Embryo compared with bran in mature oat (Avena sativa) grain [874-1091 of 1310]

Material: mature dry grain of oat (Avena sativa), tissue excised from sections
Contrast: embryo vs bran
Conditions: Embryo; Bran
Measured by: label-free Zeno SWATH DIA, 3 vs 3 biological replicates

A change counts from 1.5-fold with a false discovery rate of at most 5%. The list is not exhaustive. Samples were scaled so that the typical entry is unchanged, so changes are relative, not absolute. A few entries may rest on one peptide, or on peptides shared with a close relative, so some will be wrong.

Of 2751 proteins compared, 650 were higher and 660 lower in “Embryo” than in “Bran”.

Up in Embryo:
symbol	protein	matched species	factor	consistent replicates
ALDH5F1	Succinate-semialdehyde dehydrogenase, mitochondrial	Oryza sativa	1.9×	3/3
UGT29	UDP-glucosyltransferase 29	Panax ginseng	1.9×	3/3
TUBA1	Tubulin alpha-1 chain	Hordeum vulgare	1.9×	3/3
RPI2	Probable ribose-5-phosphate isomerase 2	Arabidopsis thaliana	1.9×	3/3
AVESA.00001b.r3.4Dg0001909	uncharacterized		1.9×	3/3
AVESA.00001b.r3.3Dg0001491	uncharacterized		1.8×	3/3
SAP130A	Spliceosome-associated protein 130 A	Arabidopsis thaliana	1.8×	3/3
NRPB2	DNA-directed RNA polymerase II subunit 2	Arabidopsis thaliana	1.8×	3/3
PRL2	Protein pleiotropic regulator PRL2	Arabidopsis thaliana	1.8×	3/3
Os01g0834700	Zinc finger CCCH domain-containing protein 11	Oryza sativa	1.8×	3/3
l(1)G0004	RNA-binding protein pno1	Drosophila melanogaster	1.8×	3/3
MBD11	Methyl-CpG-binding domain-containing protein 11	Arabidopsis thaliana	1.8×	3/3
SSRP1-B	FACT complex subunit SSRP1-B	Oryza sativa	1.8×	3/3
MDAR5	Monodehydroascorbate reductase 5, chlorplastic	Oryza sativa	1.8×	3/3
THO7B	THO complex subunit 7B	Arabidopsis thaliana	1.8×	3/3
CCT1	T-complex protein 1 subunit alpha	Arabidopsis thaliana	1.8×	3/3
TIM50	Mitochondrial import inner membrane translocase subunit TIM50	Arabidopsis thaliana	1.8×	3/3
OBAP2B	Oil body-associated protein 2B	Zea mays	1.8×	3/3
AVESA.00001b.r3.3Ag0001524	uncharacterized		1.8×	3/3
GMPM1	18 kDa seed maturation protein	Glycine max	1.8×	3/3
CCT2	T-complex protein 1 subunit beta	Arabidopsis thaliana	1.8×	3/3
QCR7	Cytochrome b-c1 complex subunit 7	Solanum tuberosum	1.8×	3/3
Rtn4ip1	NAD(P)H oxidoreductase RTN4IP1, mitochondrial	Mus musculus	1.8×	3/3
At5g08180	H/ACA ribonucleoprotein complex subunit 2-like protein	Arabidopsis thaliana	1.8×	3/3
FKBP20-1	Peptidyl-prolyl cis-trans isomerase FKBP20-1	Arabidopsis thaliana	1.8×	3/3
At3g13860	Chaperonin CPN60-like 2, mitochondrial	Arabidopsis thaliana	1.8×	3/3
RS2Z33	Serine/arginine-rich splicing factor RS2Z33	Arabidopsis thaliana	1.8×	3/3
PFD5	Prefoldin subunit 5	Arabidopsis thaliana	1.8×	3/3
emc4	ER membrane protein complex subunit 4	Xenopus laevis	1.8×	3/3
Xab2	Pre-mRNA-splicing factor SYF1	Mus musculus	1.8×	3/3
SMD3B	Small nuclear ribonucleoprotein SmD3b	Arabidopsis thaliana	1.8×	3/3
CRK6	Cysteine-rich receptor-like protein kinase 6	Arabidopsis thaliana	1.8×	3/3
At3g04780	PITH domain-containing protein At3g04780	Arabidopsis thaliana	1.8×	3/3
Os02g0718900	ADP,ATP carrier protein, mitochondrial	Oryza sativa	1.8×	3/3
At3g12260	NADH dehydrogenase [ubiquinone] 1 alpha subcomplex subunit 6	Arabidopsis thaliana	1.8×	3/3
GULLO3	L-gulonolactone oxidase 3	Arabidopsis thaliana	1.8×	3/3
pgk2	2-phosphoglycerate kinase	Methanopyrus kandleri	1.8×	3/3
Os03g0625900	U3 snoRNP-associated protein-like YAOH	Oryza sativa	1.8×	3/3
ASNS	Asparagine synthetase [glutamine-hydrolyzing]	Asparagus officinalis	1.8×	3/3
CCT3	T-complex protein 1 subunit gamma	Arabidopsis thaliana	1.8×	3/3
CRT	Calreticulin	Zea mays	1.8×	3/3
AVESA.00001b.r3.6Ag0001559	uncharacterized		1.8×	3/3
Os12g0429200	Beta-galactosidase 15	Oryza sativa	1.8×	3/3
Cacybp	Calcyclin-binding protein	Rattus norvegicus	1.8×	3/3
IF4G	Eukaryotic translation initiation factor 4G	Triticum aestivum	1.8×	3/3
RAB25	Dehydrin Rab25	Oryza sativa	1.8×	3/3
MSI4	WD-40 repeat-containing protein MSI4	Arabidopsis thaliana	1.8×	3/3
At3g52300	ATP synthase subunit d, mitochondrial	Arabidopsis thaliana	1.8×	3/3
wdr70	WD repeat-containing protein 70	Xenopus tropicalis	1.8×	3/3
CPN60I	Chaperonin CPN60-1, mitochondrial	Zea mays	1.7×	3/3
AVESA.00001b.r3.6Cg0002290	uncharacterized		1.7×	3/3
TOM20	Probable mitochondrial import receptor subunit TOM20	Oryza sativa	1.7×	3/3
CCR4-1	Carbon catabolite repressor protein 4 homolog 1	Arabidopsis thaliana	1.7×	3/3
OsI_15603	Stearoyl-[acyl-carrier-protein] 9-desaturase 5, chloroplastic	Oryza sativa	1.7×	3/3
CCT4	T-complex protein 1 subunit delta	Arabidopsis thaliana	1.7×	3/3
EIF6-2	Eukaryotic translation initiation factor 6-2	Arabidopsis thaliana	1.7×	3/3
HTR4	Histone H3.3	Arabidopsis thaliana	1.7×	3/3
AGO1C	Protein argonaute 1C	Oryza sativa	1.7×	3/3
OsI_19996	PHD finger protein ALFIN-LIKE 5	Oryza sativa	1.7×	3/3
UGT89B1	Flavonol 3-O-glucosyltransferase UGT89B1	Arabidopsis thaliana	1.7×	3/3
MSSP2	Monosaccharide-sensing protein 2	Arabidopsis thaliana	1.7×	3/3
OM64	Outer envelope protein 64, mitochondrial	Arabidopsis thaliana	1.7×	3/3
PM19L	Membrane protein PM19L	Oryza sativa	1.7×	3/3
SBT1.7	Subtilisin-like protease SBT1.7	Arabidopsis thaliana	1.7×	3/3
mcts1	Malignant T-cell-amplified sequence 1 homolog	Dictyostelium discoideum	1.7×	3/3
HSP81-1	Heat shock protein 81-1	Oryza sativa	1.7×	3/3
U2AF35B	Splicing factor U2af small subunit B	Oryza sativa	1.7×	3/3
At5g13200	GEM-like protein 5	Arabidopsis thaliana	1.7×	3/3
erd-2.2	ER lumen protein-retaining receptor erd-2.2	Caenorhabditis elegans	1.7×	3/3
GDCST	Aminomethyltransferase, mitochondrial	Solanum tuberosum	1.7×	3/3
BTF3	Basic transcription factor 3	Arabidopsis thaliana	1.7×	3/3
OsI_027940	Uncharacterized protein OsI_027940	Oryza sativa	1.7×	3/3
LACS8	Long chain acyl-CoA synthetase 8	Arabidopsis thaliana	1.7×	3/3
RBP-P	RNA-binding protein P	Oryza sativa	1.7×	3/3
RTNLB2	Reticulon-like protein B2	Arabidopsis thaliana	1.7×	3/3
NRS/ER	Bifunctional dTDP-4-dehydrorhamnose 3,5-epimerase/dTDP-4-dehydrorhamnose reductase	Arabidopsis thaliana	1.7×	3/3
PLD1	Phospholipase D alpha 1	Zea mays	1.7×	3/3
ATPC	ATP synthase subunit gamma, mitochondrial	Ipomoea batatas	1.7×	3/3
Hspbp1	Hsp70-binding protein 1	Mus musculus	1.7×	3/3
U2AF65A	Splicing factor U2af large subunit A	Oryza sativa	1.7×	3/3
At2g47250	Probable pre-mRNA-splicing factor ATP-dependent RNA helicase DEAH3	Arabidopsis thaliana	1.7×	3/3
REIL1	Cytoplasmic 60S subunit biogenesis factor REI1 homolog 1	Arabidopsis thaliana	1.7×	3/3
TEF1	Elongation factor 1-alpha	Triticum aestivum	1.7×	3/3
LIF2	Heterogeneous nuclear ribonucleoprotein Q	Arabidopsis thaliana	1.7×	3/3
At5g08530	NADH dehydrogenase [ubiquinone] flavoprotein 1, mitochondrial	Arabidopsis thaliana	1.7×	3/3
MIC60	MICOS complex subunit MIC60	Uncinocarpus reesii	1.7×	3/3
COX6B-1	Cytochrome c oxidase subunit 6b-1	Arabidopsis thaliana	1.7×	3/3
HPR	Glycerate dehydrogenase HPR, peroxisomal	Arabidopsis thaliana	1.7×	3/3
RAD51A/RAD51B	DNA repair protein RAD51 homolog A	Zea mays	1.7×	3/3
NCA1	Protein NCA1	Arabidopsis thaliana	1.7×	3/3
ATPO	ATP synthase subunit O, mitochondrial	Ipomoea batatas	1.7×	3/3
NFYC6	Nuclear transcription factor Y subunit C-6	Oryza sativa	1.7×	3/3
CCT7	T-complex protein 1 subunit eta	Arabidopsis thaliana	1.7×	3/3
MIMI_L728	Uncharacterized protein L728	Acanthamoeba polyphaga mimivirus	1.7×	3/3
Rcc2	Protein RCC2	Mus musculus	1.7×	3/3
SFGH	S-formylglutathione hydrolase	Arabidopsis thaliana	1.7×	3/3
CCT6A	T-complex protein 1 subunit zeta 1	Arabidopsis thaliana	1.7×	3/3
At2g20360	NADH dehydrogenase [ubiquinone] 1 alpha subcomplex subunit 9, mitochondrial	Arabidopsis thaliana	1.7×	3/3
PHF1	SEC12-like protein 1	Arabidopsis thaliana	1.7×	3/3
CBP20	Nuclear cap-binding protein subunit 2	Oryza sativa	1.7×	3/3
EBP1	ERBB-3 BINDING PROTEIN 1	Solanum tuberosum	1.7×	3/3
RHM1	Trifunctional UDP-glucose 4,6-dehydratase/UDP-4-keto-6-deoxy-D-glucose 3,5-epimerase/UDP-4-keto-L-rhamnose-reductase RHM1	Arabidopsis thaliana	1.7×	3/3
VDAC1	Mitochondrial outer membrane porin	Triticum aestivum	1.7×	3/3
AVESA.00001b.r3.2Ag0001226	uncharacterized		1.7×	3/3
DRG3	Developmentally-regulated G-protein 3	Arabidopsis thaliana	1.6×	3/3
Os09g0505700	Ribulose-phosphate 3-epimerase, cytoplasmic isoform	Oryza sativa	1.6×	3/3
Letm1	Mitochondrial proton/calcium exchanger protein	Mus musculus	1.6×	3/3
NUP155	Nuclear pore complex protein NUP155	Arabidopsis thaliana	1.6×	3/3
SUN2	SUN domain-containing protein 2	Arabidopsis thaliana	1.6×	3/3

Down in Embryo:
gene	description	organism	factor	consistent replicates
GGAT1	Glutamate--glyoxylate aminotransferase 1	Arabidopsis thaliana	2.1×	3/3
TCEA1	Tuliposide A-converting enzyme 1, chloroplastic	Tulipa gesneriana	2.1×	3/3
TCTP	Translationally-controlled tumor protein homolog	Triticum aestivum	2.1×	3/3
At5g14590	Isocitrate dehydrogenase [NADP], chloroplastic/mitochondrial	Arabidopsis thaliana	2.1×	3/3
DMAS1-A	Deoxymugineic acid synthase 1-A	Triticum aestivum	2.1×	3/3
DEGP7	Protease Do-like 7	Arabidopsis thaliana	2.1×	3/3
RUBB	RuBisCO large subunit-binding protein subunit beta, chloroplastic	Pisum sativum	2.1×	3/3
aifA	Apoptosis-inducing factor homolog A	Dictyostelium discoideum	2.1×	3/3
RIC1	Ras-related protein RIC1	Oryza sativa	2.1×	3/3
At3g07680	Transmembrane emp24 domain-containing protein p24beta2	Arabidopsis thaliana	2.1×	3/3
OsI_25032	Glutamine-dependent NAD(+) synthetase	Oryza sativa	2.1×	3/3
PLC2	Phosphoinositide phospholipase C 2	Arabidopsis thaliana	2.1×	3/3
KEA2	K(+) efflux antiporter 2, chloroplastic	Arabidopsis thaliana	2.1×	3/3
BALDH	Benzaldehyde dehydrogenase, mitochondrial	Antirrhinum majus	2.1×	3/3
SDF2	Stromal cell-derived factor 2-like protein	Arabidopsis thaliana	2.1×	3/3
VPS35B	Vacuolar protein sorting-associated protein 35B	Arabidopsis thaliana	2.1×	3/3
CYTB5-E	Cytochrome b5 isoform E	Arabidopsis thaliana	2.1×	3/3
TCTP	Translationally-controlled tumor protein homolog	Hordeum vulgare	2.1×	3/3
Prep	Prolyl endopeptidase	Mus musculus	2.1×	3/3
PDIL2-3	Protein disulfide isomerase-like 2-3	Oryza sativa	2.1×	3/3
G6PGH2	6-phosphogluconate dehydrogenase, decarboxylating 2, chloroplastic	Oryza sativa	2.1×	3/3
RIDA	Reactive Intermediate Deaminase A, chloroplastic	Arabidopsis thaliana	2.1×	3/3
AVESA.00001b.r3.6Ag0001952	uncharacterized		2.1×	3/3
MAVI	Mavicyanin	Cucurbita pepo	2.1×	3/3
AAH	Probable allantoate deiminase	Oryza sativa	2.1×	3/3
FTSZ2-1	Cell division protein FtsZ homolog 2-1, chloroplastic	Arabidopsis thaliana	2.1×	3/3
BSL1	Serine/threonine-protein phosphatase BSL1 homolog	Oryza sativa	2.1×	3/3
VPS26A	Vacuolar protein sorting-associated protein 26A	Arabidopsis thaliana	2.1×	3/3
CPX	Oxygen-dependent coproporphyrinogen-III oxidase, chloroplastic	Hordeum vulgare	2.1×	3/3
ARD2	Acireductone dioxygenase 2	Oryza sativa	2.1×	3/3
ANTA	Anthocyanin 5-aromatic acyltransferase	Gentiana triflora	2.1×	3/3
ACL1.3	Acyl carrier protein 3, chloroplastic	Hordeum vulgare	2.1×	3/3
GSVIVT00026920001	Probable polygalacturonase	Vitis vinifera	2.1×	3/3
AVESA.00001b.r3.7Ag0001018	uncharacterized		2×	3/3
ACS	Acetyl-coenzyme A synthetase, chloroplastic/glyoxysomal	Arabidopsis thaliana	2×	3/3
SSL10	Protein STRICTOSIDINE SYNTHASE-LIKE 10	Arabidopsis thaliana	2×	3/3
PYD3	Beta-ureidopropionase	Arabidopsis thaliana	2×	3/3
At5g64816	Uncharacterized protein At5g64816	Arabidopsis thaliana	2×	3/3
TIF5A	Eukaryotic translation initiation factor 5A	Zea mays	2×	3/3
ATJ13	Chaperone protein dnaJ 13	Arabidopsis thaliana	2×	3/3
ERDJ3B	DnaJ protein ERDJ3B	Oryza sativa	2×	3/3
BCAT2	Branched-chain amino acid aminotransferase 2, chloroplastic	Humulus lupulus	2×	3/3
GRXS10	Monothiol glutaredoxin-S10	Oryza sativa	2×	3/3
MPK1	Mitogen-activated protein kinase 1	Oryza sativa	2×	3/3
Os03g0227000	Coatomer subunit gamma-1	Oryza sativa	2×	3/3
HIR4	Hypersensitive-induced response protein 4	Arabidopsis thaliana	2×	3/3
CPR1	NADPH--cytochrome P450 reductase 1	Oryza sativa	2×	3/3
At5g16450	Putative 4-hydroxy-4-methyl-2-oxoglutarate aldolase 2	Arabidopsis thaliana	2×	3/3
CALX	Calnexin homolog	Glycine max	2×	3/3
AVESA.00001b.r3.4Ag0000417	uncharacterized		2×	3/3
UXS2	UDP-glucuronic acid decarboxylase 2	Arabidopsis thaliana	2×	3/3
ACX3	Acyl-coenzyme A oxidase 3, peroxisomal	Arabidopsis thaliana	2×	3/3
ARI8	Probable E3 ubiquitin-protein ligase ARI8	Arabidopsis thaliana	2×	3/3
PER52	Peroxidase 52	Arabidopsis thaliana	2×	3/3
UGPA	UTP--glucose-1-phosphate uridylyltransferase	Hordeum vulgare	2×	3/3
srpra	Signal recognition particle receptor subunit alpha	Dictyostelium discoideum	2×	3/3
DRT102	DNA damage-repair/toleration protein DRT102	Arabidopsis thaliana	2×	3/3
At1g31730	AP-4 complex subunit epsilon	Arabidopsis thaliana	2×	3/3
HSK	Homoserine kinase	Arabidopsis thaliana	2×	3/3
SRP14	Signal recognition particle 14 kDa protein	Oryza sativa	2×	3/3
ALDH6B2	Methylmalonate-semialdehyde dehydrogenase [acylating], mitochondrial	Arabidopsis thaliana	2×	3/3
HDH	Histidinol dehydrogenase, chloroplastic	Oryza sativa	2×	3/3
At2g18540	Vicilin-like seed storage protein At2g18540	Arabidopsis thaliana	2×	3/3
RhGT1	Anthocyanidin 5,3-O-glucosyltransferase	Rosa hybrid	2×	3/3
IMDH2	3-isopropylmalate dehydrogenase 2, chloroplastic	Arabidopsis thaliana	1.9×	3/3
ACT7	Actin-7	Oryza sativa	1.9×	3/3
SRP	Stress-related protein	Vitis riparia	1.9×	2/2
FAP1	Fatty-acid-binding protein 1	Arabidopsis thaliana	1.9×	3/3
VAMP714	Vesicle-associated membrane protein 714	Arabidopsis thaliana	1.9×	3/3
AVESA.00001b.r3.5Dg0001511	uncharacterized		1.9×	3/3
Os03g0268400	Probable mannose-1-phosphate guanylyltransferase 1	Oryza sativa	1.9×	3/3
tal1	Transaldolase 1	Streptomyces avermitilis	1.9×	3/3
IIL1	3-isopropylmalate dehydratase large subunit, chloroplastic	Arabidopsis thaliana	1.9×	3/3
UGT88F3	UDP-glycosyltransferase 88F3	Pyrus communis	1.9×	3/3
ubtd1/ubtd2	Ubiquitin domain-containing protein 1	Danio rerio	1.9×	3/3
UKL3	Uridine kinase-like protein 3	Arabidopsis thaliana	1.9×	3/3
Os03g0405900	Probable nucleoredoxin 1-2	Oryza sativa	1.9×	3/3
Os03g0790900	Probable aldehyde oxidase 2	Oryza sativa	1.9×	3/3
At5g56410	Putative FBD-associated F-box protein At5g56410	Arabidopsis thaliana	1.9×	3/3
At3g03980	NADPH-dependent aldehyde reductase-like protein, chloroplastic	Arabidopsis thaliana	1.9×	3/3
HIPP07	Heavy metal-associated isoprenylated plant protein 7	Arabidopsis thaliana	1.9×	3/3
RGLG3	E3 ubiquitin-protein ligase RGLG3	Arabidopsis thaliana	1.9×	3/3
dapC	Probable N-succinyldiaminopimelate aminotransferase DapC	Mycobacterium tuberculosis	1.9×	3/3
HSP70	Stromal 70 kDa heat shock-related protein, chloroplastic	Pisum sativum	1.9×	3/3
AP17	AP-2 complex subunit sigma	Arabidopsis thaliana	1.9×	3/3
LPD1	Dihydrolipoyl dehydrogenase 1, chloroplastic	Arabidopsis thaliana	1.9×	3/3
HISN2	Histidine biosynthesis bifunctional protein hisIE, chloroplastic	Arabidopsis thaliana	1.9×	3/3
OsI_33008	Ubiquitin-fold modifier-conjugating enzyme 1	Oryza sativa	1.9×	3/3
CBP31	Serine carboxypeptidase-like	Oryza sativa	1.9×	3/3
SAPK10	Serine/threonine-protein kinase SAPK10	Oryza sativa	1.9×	3/3
AGD2	Probable LL-diaminopimelate aminotransferase, chloroplastic	Oryza sativa	1.9×	3/3
PFP-BETA1	Pyrophosphate--fructose 6-phosphate 1-phosphotransferase subunit beta 1	Arabidopsis thaliana	1.9×	3/3
AL7A1	Aldehyde dehydrogenase family 7 member A1	Malus domestica	1.9×	3/3
ARF2	ADP-ribosylation factor 2	Dictyostelium discoideum	1.8×	3/3
GLU	Ferredoxin-dependent glutamate synthase, chloroplastic	Oryza sativa	1.8×	3/3
SAPK8	Serine/threonine-protein kinase SAPK8	Oryza sativa	1.8×	3/3
ACPEPP	Phosphoenolpyruvate phosphatase	Allium cepa	1.8×	3/3
KPYG	Pyruvate kinase isozyme G, chloroplastic	Nicotiana tabacum	1.8×	3/3
ACBP1	Acyl-CoA-binding domain-containing protein 1	Oryza sativa	1.8×	3/3
STK	STOREKEEPER protein	Solanum tuberosum	1.8×	3/3
YUC11	Probable indole-3-pyruvate monooxygenase YUCCA11	Arabidopsis thaliana	1.8×	3/3
URH2	Probable uridine nucleosidase 2	Arabidopsis thaliana	1.8×	3/3
SODCC.2	Superoxide dismutase [Cu-Zn] 2	Mesembryanthemum crystallinum	1.8×	3/3
COG6	Conserved oligomeric Golgi complex subunit 6	Arabidopsis thaliana	1.8×	3/3
USP	UDP-sugar pyrophosphorylase	Oryza sativa	1.8×	3/3
SEC24A	Protein transport protein SEC24 A	Arabidopsis thaliana	1.8×	3/3
RALF23	Rapid alkalinization factor 23	Arabidopsis thaliana	1.8×	3/3
HXK6	Hexokinase-6	Oryza sativa	1.8×	3/3
KPYA	Pyruvate kinase isozyme A, chloroplastic	Ricinus communis	1.8×	3/3